## PBANKA_0815400 (At4g15545-like C-terminal domain-containing protein) in Plasmodium berghei

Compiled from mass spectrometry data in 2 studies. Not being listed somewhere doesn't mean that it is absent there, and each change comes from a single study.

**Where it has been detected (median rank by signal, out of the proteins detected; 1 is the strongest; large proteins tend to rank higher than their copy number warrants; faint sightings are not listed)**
- schizonts [rank 220 of 1800 (1 study)]
- zygotes [rank 730 of 1200 (1 study)]

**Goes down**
- gexp15 knockout vs parental wild type [saponin-treated schizonts purified from infected mice, Plasmodium berghei ANKA]: 2.6× (n=4)